== Caenorhabditis elegans SKN-1 Dependent Zygotic transcript (sdz-27) ==

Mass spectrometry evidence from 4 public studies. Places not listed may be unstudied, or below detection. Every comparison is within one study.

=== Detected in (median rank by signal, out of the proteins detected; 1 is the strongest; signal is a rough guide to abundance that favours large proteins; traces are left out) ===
- whole organism; no. 2200 of 5300 (1 study)
- gonad; no. 1800 of 2700 (1 study)
- whole body; no. 3100 of 4900 (2 studies, 3100 to 3200)

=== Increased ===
- day 5 vs day 1 of adulthood, wild type — whole adult C. elegans worms — 1.6x (n=4)
- day 15 vs day 1 of adulthood, wild type — whole adult C. elegans worms — 1.6x (n=4)
- daf-2(e1370) vs wild type, both at day 15 of adulthood — whole adult C. elegans worms — 1.7x (n=4)
- tif-1A RNAi vs control RNAi at adult day 12 — whole adult Caenorhabditis elegans worms fed E. coli HT115 — 2x (n=5)

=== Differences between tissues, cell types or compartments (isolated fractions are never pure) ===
- gonad vs intestine, tissue pooled from five worms — Caenorhabditis elegans — quantified only in gonad, 5 worms (n=4)